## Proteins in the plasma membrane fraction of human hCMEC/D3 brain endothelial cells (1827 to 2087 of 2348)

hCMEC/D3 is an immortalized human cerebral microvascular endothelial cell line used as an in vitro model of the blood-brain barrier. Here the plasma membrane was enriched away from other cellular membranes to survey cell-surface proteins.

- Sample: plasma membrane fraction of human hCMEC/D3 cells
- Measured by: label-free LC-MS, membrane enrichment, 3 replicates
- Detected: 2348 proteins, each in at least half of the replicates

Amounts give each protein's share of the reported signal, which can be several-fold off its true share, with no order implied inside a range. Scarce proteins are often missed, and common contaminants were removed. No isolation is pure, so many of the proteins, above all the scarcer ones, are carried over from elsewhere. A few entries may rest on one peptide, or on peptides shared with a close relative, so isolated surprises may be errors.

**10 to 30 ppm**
- AASS, Alpha-aminoadipic semialdehyde synthase, mitochondrial [Q9UDR5]  known location: mitochondrion
- ABCB10, ATP-binding cassette sub-family B member 10, mitochondrial [Q9NRK6]  known location: mitochondrion
- ABCG2, Broad substrate specificity ATP-binding cassette transporter ABCG2 [Q9UNQ0]  known location: cell membrane and apical cell membrane
- ABHD17B, Alpha/beta hydrolase domain-containing protein 17B [Q5VST6]  known location: cell membrane and recycling endosome membrane
- ACOX3, Peroxisomal acyl-coenzyme A oxidase 3 [O15254]  known location: peroxisome
- ACSL5, Long-chain-fatty-acid--CoA ligase 5 [Q9ULC5]  known location: mitochondrion and endoplasmic reticulum
- AIMP1, Aminoacyl tRNA synthase complex-interacting multifunctional protein 1 [Q12904]  known location: nucleus and cytoplasm
- AK1, Adenylate kinase isoenzyme 1 [P00568]  known location: cytoplasm
- ALYREF, THO complex subunit 4 [Q86V81]  known location: nucleus and cytoplasm
- ANTXR2, Anthrax toxin receptor 2 [P58335]  known location: cell membrane and endoplasmic reticulum
- AP3M1, AP-3 complex subunit mu-1 [Q9Y2T2]  known location: Golgi and cytoplasmic vesicle membrane
- ARF5, ADP-ribosylation factor 5 [P84085]  known location: Golgi and cytoplasm
- ARHGAP1, Rho GTPase-activating protein 1 [Q07960]  known location: cytoplasm
- ARHGEF2, Rho guanine nucleotide exchange factor 2 [Q92974]  known location: cytoplasm and cytoskeleton
- ATL2, Atlastin-2 [Q8NHH9]  known location: endoplasmic reticulum
- BET1, BET1 homolog [O15155]  known location: endoplasmic reticulum and Golgi
- BID, BH3-interacting domain death agonist [P55957]  known location: cytoplasm and mitochondrion
- BRI3, Membrane protein BRI3 [O95415]  known location: lysosome and cytoplasm
- BTN2A1, Butyrophilin subfamily 2 member A1 [Q7KYR7]  known location: membrane
- C19orf25, UPF0449 protein C19orf25 [Q9UFG5]
- C1GALT1C1, C1GALT1-specific chaperone 1 [Q96EU7]  known location: membrane
- CAMK2D, Calcium/calmodulin-dependent protein kinase type II subunit delta [Q13557]  known location: cell membrane and sarcolemma
- CARS1, Cysteine--tRNA ligase, cytoplasmic [P49589]  known location: cytoplasm
- CBR1, Carbonyl reductase [NADPH] 1 [P16152]  known location: cytoplasm
- CCNY, Cyclin-Y [Q8ND76]  known location: cell membrane and nucleus
- CCPG1, Cell cycle progression protein 1 [Q9ULG6]  known location: cytoplasmic granule membrane
- CD70, CD70 antigen [P32970]  known location: cell membrane
- CDV3, Protein CDV3 homolog [Q9UKY7]  known location: cytoplasm
- CHCHD4, Mitochondrial intermembrane space import and assembly protein 40 [Q8N4Q1]  known location: mitochondrion
- CLEC14A, C-type lectin domain family 14 member A [Q86T13]  known location: membrane
- CLGN, Calmegin [O14967]  known location: endoplasmic reticulum
- CMTM7, CKLF-like MARVEL transmembrane domain-containing protein 7 [Q96FZ5]  known location: membrane
- CNDP2, Cytosolic non-specific dipeptidase [Q96KP4]  known location: cytoplasm
- COA7, Cytochrome c oxidase assembly factor 7 [Q96BR5]  known location: mitochondrion
- COMMD3, COMM domain-containing protein 3 [Q9UBI1]  known location: cytoplasm and nucleus
- COX19, Cytochrome c oxidase assembly protein COX19 [Q49B96]  known location: cytoplasm and cytosol
- COX7A2L, Cytochrome c oxidase subunit 7A2-like, mitochondrial [O14548]  known location: mitochondrion
- CSDE1, Cold shock domain-containing protein E1 [O75534]  known location: cytoplasm and stress granule
- CST3, Cystatin-C [P01034]  known location: secreted
- CTPS1, CTP synthase 1 [P17812]  known location: cytoplasm and cytosol
- DBNL, Drebrin-like protein [Q9UJU6]  known location: cytoplasm and cytoskeleton
- DCTN1, Dynactin subunit 1 [Q14203]  known location: cytoplasm and cytoskeleton
- DDX39B, Spliceosome RNA helicase DDX39B [Q13838]  known location: nucleus and cytoplasm
- DEGS1, Sphingolipid delta(4)-desaturase DES1 [O15121]  known location: mitochondrion and endoplasmic reticulum
- DHODH, Dihydroorotate dehydrogenase (quinone), mitochondrial [Q02127]  known location: mitochondrion
- DNER, Delta and Notch-like epidermal growth factor-related receptor [Q8NFT8]  known location: cell membrane
- DPAGT1, UDP-N-acetylglucosamine--dolichyl-phosphate N-acetylglucosaminephosphotransferase [Q9H3H5]  known location: endoplasmic reticulum
- DPY19L1, Protein C-mannosyl-transferase DPY19L1 [Q2PZI1]  known location: endoplasmic reticulum
- DPY30, Protein dpy-30 homolog [Q9C005]  known location: nucleus and Golgi
- DPYSL3, Dihydropyrimidinase-related protein 3 [Q14195]  known location: cytoplasm and cell projection
- DRG1, Developmentally-regulated GTP-binding protein 1 [Q9Y295]  known location: nucleus and cytoplasm
- DYNLT1, Dynein light chain Tctex-type 1 [P63172]  known location: Golgi and cytoplasm
- EARS2, Nondiscriminating glutamyl-tRNA synthetase EARS2, mitochondrial [Q5JPH6]  known location: mitochondrion
- EFEMP1, EGF-containing fibulin-like extracellular matrix protein 1 [Q12805]  known location: secreted and extracellular space
- EIF4A3, Eukaryotic initiation factor 4A-III [P38919]  known location: nucleus and cytoplasm
- EIF5B, Eukaryotic translation initiation factor 5B [O60841]  known location: cytoplasm
- ELAVL1, ELAV-like protein 1 [Q15717]  known location: cytoplasm and nucleus
- EMC4, ER membrane protein complex subunit 4 [Q5J8M3]  known location: endoplasmic reticulum
- EPB41L5, Band 4.1-like protein 5 [Q9HCM4]  known location: cytoplasm and cell junction
- EPN1, Epsin-1 [Q9Y6I3]  known location: cytoplasm and cell membrane
- ERH, Enhancer of rudimentary homolog [P84090]  known location: nucleus
- ERMP1, Endoplasmic reticulum metallopeptidase 1 [Q7Z2K6]  known location: endoplasmic reticulum
- EWSR1, RNA-binding protein EWS [Q01844]  known location: nucleus and cytoplasm
- FADS3, Fatty acid desaturase 3 [Q9Y5Q0]  known location: endoplasmic reticulum
- FAM114A1, Protein NOXP20 [Q8IWE2]  known location: cytoplasm
- FAM234A, Protein FAM234A [B4DGG1]
- FBL, rRNA 2'-O-methyltransferase fibrillarin [P22087]  known location: nucleus and nucleolus
- FDPS, Farnesyl pyrophosphate synthase [P14324]  known location: cytoplasm
- FDX1, Adrenodoxin, mitochondrial [P10109]  known location: mitochondrion
- FLII, Protein flightless-1 homolog [Q13045]  known location: nucleus and cytoplasm
- FMNL1, Formin-like protein 1 [O95466]  known location: cytoplasm and cell membrane
- FRMD8, FERM domain-containing protein 8 [Q9BZ67]  known location: cytoplasm and cytosol
- FZD6, Frizzled-6 [O60353]  known location: membrane and cell membrane
- GADD45GIP1, Large ribosomal subunit protein mL64 [Q8TAE8]  known location: mitochondrion and nucleus
- GIMAP1, GTPase IMAP family member 1 [Q8WWP7]  known location: endoplasmic reticulum and Golgi
- GM2A, Ganglioside GM2 activator [P17900]  known location: lysosome
- GOLGA4, Golgin subfamily A member 4 [Q13439]  known location: cytoplasm and Golgi
- GPR107, Protein GPR107 [Q5VW38]  known location: cell membrane and Golgi
- GUF1, Translation factor GUF1, mitochondrial [Q8N442]  known location: mitochondrion
- GUSB, Beta-glucuronidase [P08236]  known location: lysosome
- GYG1, Glycogenin-1 [P46976]  known location: cytoplasm and nucleus
- hCG_1984214, HCG1984214, isoform CRA_a [I3L0E3]
- HIP1R, Huntingtin-interacting protein 1-related protein [O75146]  known location: cytoplasm and perinuclear region
- HLA-E, HLA class I histocompatibility antigen, alpha chain E [P13747]  known location: cell membrane and Golgi
- HNRNPDL, Heterogeneous nuclear ribonucleoprotein D-like [O14979]  known location: nucleus and cytoplasm
- HNRNPR, Heterogeneous nuclear ribonucleoprotein R [O43390]  known location: nucleus and microsome
- HPRT1, Hypoxanthine-guanine phosphoribosyltransferase [P00492]  known location: cytoplasm
- HYAL2, Hyaluronidase-2 [Q12891]  known location: cell membrane
- HYCC1, Hyccin [Q9BYI3]  known location: cytoplasm and cytosol
- IFI35, Interferon-induced 35 kDa protein [P80217]  known location: cytoplasm and nucleus
- IFIT1, Antiviral innate immune response effector IFIT1 [P09914]  known location: cytoplasm
- IGFBP7, Insulin-like growth factor-binding protein 7 [Q16270]  known location: secreted
- IL6ST, Interleukin-6 receptor subunit beta [P40189]  known location: cell membrane and secreted
- ITCH, E3 ubiquitin-protein ligase Itchy homolog [Q96J02]  known location: cell membrane and cytoplasm
- KGD4, Alpha-ketoglutarate dehydrogenase component 4 [P82909]  known location: mitochondrion
- KIDINS220, Kinase D-interacting substrate of 220 kDa [Q9ULH0]  known location: membrane and late endosome
- KPNA3, Importin subunit alpha-4 [O00505]  known location: cytoplasm and nucleus
- KPNA4, Importin subunit alpha-3 [O00629]  known location: cytoplasm and nucleus
- LAMA5, Laminin subunit alpha-5 [O15230]  known location: secreted and extracellular space
- LAMB2, Laminin subunit beta-2 [P55268]  known location: secreted and extracellular space
- LARS2, Leucine--tRNA ligase, mitochondrial [Q15031]  known location: mitochondrion
- LCLAT1, Lysocardiolipin acyltransferase 1 [Q6UWP7]  known location: endoplasmic reticulum
- LEPROT, Leptin receptor gene-related protein [O15243]  known location: Golgi and endosome membrane
- LIMS1, LIM and senescent cell antigen-like-containing domain protein 1 [P48059]  known location: cell junction and focal adhesion
- LOXL2, Lysyl oxidase homolog 2 [Q9Y4K0]  known location: secreted and extracellular space
- LSM2, U6 snRNA-associated Sm-like protein LSm2 [Q9Y333]  known location: nucleus
- LXN, Latexin [Q9BS40]  known location: cytoplasm
- LYRM4, LYR motif-containing protein 4 [Q9HD34]  known location: mitochondrion and nucleus
- MCM7, DNA replication licensing factor MCM7 [P33993]  known location: nucleus and chromosome
- MCOLN1, Mucolipin-1 [Q9GZU1]  known location: late endosome membrane and lysosome
- MGAT1, Alpha-1,3-mannosyl-glycoprotein 2-beta-N-acetylglucosaminyltransferase [P26572]  known location: Golgi and cytoplasm
- MGME1, Mitochondrial genome maintenance exonuclease 1 [Q9BQP7]  known location: mitochondrion
- MICB, MHC class I polypeptide-related sequence B [Q29980]  known location: cell membrane
- MICU2, Calcium uptake protein 2, mitochondrial [Q8IYU8]  known location: mitochondrion
- MIPEP, Mitochondrial intermediate peptidase [Q99797]  known location: mitochondrion
- MMAB, Corrinoid adenosyltransferase MMAB [Q96EY8]  known location: mitochondrion
- MOSPD2, Motile sperm domain-containing protein 2 [Q8NHP6]  known location: endoplasmic reticulum
- MRPL24, Large ribosomal subunit protein uL24m [Q96A35]  known location: mitochondrion
- MRPL3, Large ribosomal subunit protein uL3m [P09001]  known location: mitochondrion
- MRPL50, Large ribosomal subunit protein mL50 [Q8N5N7]  known location: mitochondrion
- MRPL53, Large ribosomal subunit protein mL53 [Q96EL3]  known location: mitochondrion
- MRPS30, Large ribosomal subunit protein mL65 [Q9NP92]  known location: mitochondrion
- MRPS35, Small ribosomal subunit protein mS35 [P82673]  known location: mitochondrion
- MRPS7, Small ribosomal subunit protein uS7m [Q9Y2R9]  known location: mitochondrion
- MSMO1, Methylsterol monooxygenase 1 [Q15800]  known location: endoplasmic reticulum
- MT1M, Metallothionein-1M [Q8N339]
- MTRES1, Mitochondrial transcription rescue factor 1 [Q9P0P8]  known location: mitochondrion
- MYL9, Myosin regulatory light polypeptide 9 [P24844]  known location: cytoplasm and cytoskeleton
- MYO5A, Unconventional myosin-Va [Q9Y4I1]
- NADK2, NAD kinase 2, mitochondrial [Q4G0N4]  known location: mitochondrion
- NAGLU, Alpha-N-acetylglucosaminidase [P54802]  known location: lysosome
- NDUFB5, NADH dehydrogenase [ubiquinone] 1 beta subcomplex subunit 5, mitochondrial [O43674]  known location: mitochondrion
- NDUFC2, NADH dehydrogenase [ubiquinone] 1 subunit C2 [O95298]  known location: mitochondrion
- NID1, Nidogen-1 [P14543]  known location: secreted and extracellular space
- NIT2, Omega-amidase NIT2 [Q9NQR4]  known location: cytoplasm
- NME3, Nucleoside diphosphate kinase 3 [Q13232]  known location: mitochondrion and cytoplasm
- NMI, N-myc-interactor [Q13287]  known location: cytoplasm and nucleus
- NOP2, 28S rRNA (cytosine(4447)-C(5))-methyltransferase [P46087]  known location: nucleus and nucleolus
- NT5DC2, 5'-nucleotidase domain-containing protein 2 [Q9H857]  known location: cytoplasm
- NUCB1, Nucleobindin-1 [Q02818]  known location: Golgi and cytoplasm
- NUDT5, ADP-sugar pyrophosphatase [Q9UKK9]  known location: nucleus
- NUP62, Nuclear pore glycoprotein p62 [P37198]  known location: nucleus and nuclear pore complex
- OPA3, Optic atrophy 3 protein [Q9H6K4]  known location: mitochondrion
- OPTN, Optineurin [Q96CV9]  known location: cytoplasm and perinuclear region
- OSBP, Oxysterol-binding protein 1 [P22059]  known location: cytoplasm and cytosol
- P3H3, Prolyl 3-hydroxylase 3 [Q8IVL6]  known location: endoplasmic reticulum
- PALLD, Palladin [Q8WX93]  known location: cytoplasm and cytoskeleton
- PAPSS2, Bifunctional 3'-phosphoadenosine 5'-phosphosulfate synthase 2 [O95340]
- PCYT1A, Choline-phosphate cytidylyltransferase A [P49585]  known location: cytoplasm and cytosol
- PDCD5, Programmed cell death protein 5 [O14737]
- PDE12, 2',5'-phosphodiesterase 12 [Q6L8Q7]  known location: mitochondrion
- PDP1, [Pyruvate dehydrogenase [acetyl-transferring]]-phosphatase 1, mitochondrial [Q9P0J1]  known location: mitochondrion
- PEPD, Xaa-Pro dipeptidase [P12955]
- PFDN2, Prefoldin subunit 2 [Q9UHV9]  known location: nucleus and cytoplasm
- PFKL, ATP-dependent 6-phosphofructokinase, liver type [P17858]  known location: cytoplasm
- PFN2, Profilin-2 [P35080]  known location: cytoplasm and cytoskeleton
- PIGS, GPI-anchor transamidase component PIGS [Q96S52]  known location: endoplasmic reticulum
- PIGT, GPI-anchor transamidase component PIGT [Q969N2]  known location: endoplasmic reticulum
- PIK3C2A, Phosphatidylinositol 4-phosphate 3-kinase C2 domain-containing subunit alpha [O00443]  known location: cell membrane and cytoplasmic vesicle
- PIP4P1, Type 1 phosphatidylinositol 4,5-bisphosphate 4-phosphatase [Q86T03]  known location: late endosome membrane and lysosome
- PNPLA6, Patatin-like phospholipase domain-containing protein 6 [Q8IY17]  known location: endoplasmic reticulum
- PNPLA8, Calcium-independent phospholipase A2-gamma [Q9NP80]  known location: endoplasmic reticulum and mitochondrion
- POGLUT1, Protein O-glucosyltransferase 1 [Q8NBL1]  known location: endoplasmic reticulum
- POGLUT3, Protein O-glucosyltransferase 3 [Q7Z4H8]  known location: endoplasmic reticulum
- PPP1R12A, Protein phosphatase 1 regulatory subunit 12A [O14974]  known location: cytoplasm and cytoskeleton
- PRMT1, Protein arginine N-methyltransferase 1 [Q99873]  known location: nucleus and nucleoplasm
- PRPF19, Pre-mRNA-processing factor 19 [Q9UMS4]  known location: nucleus and nucleoplasm
- PSMB9, Proteasome subunit beta type-9 [P28065]  known location: cytoplasm and nucleus
- PSMC4, 26S proteasome regulatory subunit 6B [P43686]  known location: cytoplasm and nucleus
- PSMC5, 26S proteasome regulatory subunit 8 [P62195]  known location: cytoplasm and nucleus
- PSMC6, 26S proteasome regulatory subunit 10B [P62333]  known location: cytoplasm and nucleus
- PSMD8, 26S proteasome non-ATPase regulatory subunit 8 [P48556]
- PTGFRN, Prostaglandin F2 receptor negative regulator [Q9P2B2]  known location: endoplasmic reticulum and Golgi
- PTX3, Pentraxin-related protein PTX3 [P26022]  known location: secreted
- QSOX1, Sulfhydryl oxidase 1 [O00391]  known location: Golgi and secreted
- RAB22A, Ras-related protein Rab-22A [Q9UL26]  known location: endosome membrane and cell membrane
- RAB31, Ras-related protein Rab-31 [Q13636]  known location: Golgi and early endosome
- RABL3, Rab-like protein 3 [Q5HYI8]
- RAD23B, UV excision repair protein RAD23 homolog B [P54727]  known location: nucleus and cytoplasm
- RAI14, Ankycorbin [Q9P0K7]  known location: cytoplasm and cytoskeleton
- RANGAP1, Ran GTPase-activating protein 1 [P46060]  known location: cytoplasm and nucleus
- RBMX, RNA-binding motif protein, X chromosome [P38159]  known location: nucleus
- RCN3, Reticulocalbin-3 [Q96D15]  known location: endoplasmic reticulum
- RETREG2, Reticulophagy regulator 2 [Q8NC44]  known location: endoplasmic reticulum
- RFC4, Replication factor C subunit 4 [P35249]  known location: nucleus
- RGS19, Regulator of G-protein signaling 19 [P49795]  known location: membrane
- RHBDF2, Inactive rhomboid protein 2 [Q6PJF5]  known location: endoplasmic reticulum and cell membrane
- RIPOR1, Rho family-interacting cell polarization regulator 1 [Q6ZS17]  known location: cytoplasm and Golgi
- ROCK2, Rho-associated protein kinase 2 [O75116]  known location: cytoplasm and cell membrane
- RPS15, Small ribosomal subunit protein uS19 [P62841]  known location: cytoplasm
- RPS29, Small ribosomal subunit protein uS14 [P62273]  known location: cytoplasm and cytosol
- SARS1, Serine--tRNA ligase, cytoplasmic [P49591]  known location: cytoplasm and nucleus
- SERPINB6, Serpin B6 [P35237]  known location: cytoplasm
- SERPINB9, Serpin B9 [P50453]  known location: cytoplasm
- SKIC8, Superkiller complex protein 8 [Q9GZS3]  known location: nucleus and cytoplasm
- SLC25A20, Mitochondrial carnitine/acylcarnitine carrier protein [O43772]  known location: mitochondrion
- SLC25A32, Solute carrier family 25 member 32 [Q9H2D1]  known location: mitochondrion
- SLC2A6, Solute carrier family 2, facilitated glucose transporter member 6 [Q9UGQ3]  known location: lysosome
- SLC31A1, High affinity copper uptake protein 1 [O15431]  known location: cell membrane and early endosome membrane
- SLC41A3, Solute carrier family 41 member 3 [Q96GZ6]  known location: mitochondrion
- SMC4, Structural maintenance of chromosomes protein 4 [Q9NTJ3]  known location: nucleus and cytoplasm
- SNRNP200, U5 small nuclear ribonucleoprotein 200 kDa helicase [O75643]  known location: nucleus
- SNX8, Sorting nexin-8 [Q9Y5X2]  known location: early endosome membrane
- SPARC, SPARC [P09486]  known location: secreted and extracellular space
- SRP19, Signal recognition particle 19 kDa protein [P09132]  known location: cytoplasm and nucleus
- SRP9, Signal recognition particle 9 kDa protein [P49458]  known location: cytoplasm
- SSRP1, FACT complex subunit SSRP1 [Q08945]  known location: nucleus and nucleolus
- STAM, Signal transducing adapter molecule 1 [Q92783]  known location: cytoplasm and early endosome membrane
- STUB1, E3 ubiquitin-protein ligase CHIP [Q9UNE7]  known location: cytoplasm and nucleus
- STX2, Syntaxin-2 [P32856]  known location: membrane
- STX6, Syntaxin-6 [O43752]  known location: Golgi and recycling endosome membrane
- TBC1D15, TBC1 domain family member 15 [Q8TC07]  known location: cytoplasm
- TBCA, Tubulin-specific chaperone A [O75347]  known location: cytoplasm and cytoskeleton
- TERT, Telomerase reverse transcriptase [O14746]  known location: nucleus and nucleolus
- TFB2M, Dimethyladenosine transferase 2, mitochondrial [Q9H5Q4]  known location: mitochondrion
- TK1, Thymidine kinase, cytosolic [P04183]  known location: cytoplasm
- TMEM14C, Transmembrane protein 14C [Q9P0S9]  known location: mitochondrion
- TMPO, Lamina-associated polypeptide 2, isoform alpha [P42166]  known location: nucleus and chromosome
- TMX4, Thioredoxin-related transmembrane protein 4 [Q9H1E5]  known location: nucleus and endoplasmic reticulum
- TOMM7, Mitochondrial import receptor subunit TOM7 homolog [Q9P0U1]  known location: mitochondrion
- TOP1, DNA topoisomerase 1 [P11387]  known location: nucleus and nucleolus
- TOR4A, Torsin-4A [Q9NXH8]  known location: membrane
- TP53, Cellular tumor antigen p53 [P04637]  known location: cytoplasm and nucleus
- TRIP10, Cdc42-interacting protein 4 [Q15642]  known location: cytoplasm and cytoskeleton
- TUBG1, Tubulin gamma-1 chain [P23258]  known location: cytoplasm and cytoskeleton
- TWF2, Twinfilin-2 [Q6IBS0]  known location: cytoplasm and cytoskeleton
- TWSG1, Twisted gastrulation protein homolog 1 [Q9GZX9]  known location: secreted
- U2AF1, Splicing factor U2AF 35 kDa subunit [Q01081]  known location: nucleus
- UBA2, SUMO-activating enzyme subunit 2 [Q9UBT2]  known location: cytoplasm and nucleus
- UBE2D3, Ubiquitin-conjugating enzyme E2 D3 [P61077]  known location: cell membrane and endosome membrane
- UBE2L3, Ubiquitin-conjugating enzyme E2 L3 [P68036]  known location: nucleus and cytoplasm
- UGDH, UDP-glucose 6-dehydrogenase [O60701]
- UGGT2, UDP-glucose:glycoprotein glucosyltransferase 2 [Q9NYU1]  known location: endoplasmic reticulum
- UQCC1, Ubiquinol-cytochrome c reductase complex assembly factor 1 [Q9NVA1]  known location: mitochondrion and cytoplasmic vesicle
- VAMP8, Vesicle-associated membrane protein 8 [Q9BV40]  known location: lysosome and early endosome membrane
- VASP, Vasodilator-stimulated phosphoprotein [P50552]  known location: cytoplasm and cytoskeleton
- VMP1, Vacuole membrane protein 1 [Q96GC9]  known location: endoplasmic reticulum and cell membrane
- VPS4B, Vacuolar protein sorting-associated protein 4B [O75351]  known location: late endosome membrane
- VWF, von Willebrand factor [P04275]  known location: secreted and extracellular space
- WASHC5, WASH complex subunit 5 [Q12768]  known location: cytoplasm and cytosol
- WBP2, WW domain-binding protein 2 [Q969T9]  known location: cytoplasm and nucleus
- WFS1, Wolframin [O76024]  known location: endoplasmic reticulum and cytoplasmic vesicle
- XPNPEP1, Xaa-Pro aminopeptidase 1 [Q9NQW7]  known location: cytoplasm and cytosol
- YBEY, Endoribonuclease YbeY [P58557]  known location: nucleus
- ZDHHC13, Palmitoyltransferase ZDHHC13 [Q8IUH4]  known location: Golgi and cytoplasmic vesicle membrane

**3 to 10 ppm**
- ARL2, ADP-ribosylation factor-like protein 2 [P36404]  known location: mitochondrion and cytoplasm
- BTN3A3, Butyrophilin subfamily 3 member A3 [O00478]  known location: cell membrane
- BUB3, Mitotic checkpoint protein BUB3 [O43684]  known location: nucleus and chromosome
- CAST, Calpastatin [P20810]
- EXD2, Exonuclease 3'-5' domain-containing protein 2 [Q9NVH0]  known location: mitochondrion and nucleus
- EXOSC5, Exosome complex component RRP46 [Q9NQT4]  known location: nucleus and nucleolus
- HINT1, Adenosine 5'-monophosphoramidase HINT1 [P49773]  known location: cytoplasm and nucleus
- HIP1, Huntingtin-interacting protein 1 [O00291]  known location: cytoplasm and nucleus
- LPCAT1, Lysophosphatidylcholine acyltransferase 1 [Q8NF37]  known location: endoplasmic reticulum and Golgi
- LPGAT1, Acyl-CoA:lysophosphatidylglycerol acyltransferase 1 [Q92604]  known location: endoplasmic reticulum
- MAN1A2, Mannosyl-oligosaccharide 1,2-alpha-mannosidase IB [O60476]  known location: Golgi
- PEX3, Peroxisomal biogenesis factor 3 [P56589]  known location: peroxisome
- PXMP2, Peroxisomal membrane protein 2 [Q9NR77]  known location: peroxisome
- SEC31A, Protein transport protein Sec31A [O94979]  known location: cytoplasm and cytoplasmic vesicle
- SRSF7, Serine/arginine-rich splicing factor 7 [Q16629]  known location: nucleus and cytoplasm
- VPS4A, Vacuolar protein sorting-associated protein 4A [Q9UN37]  known location: late endosome membrane and midbody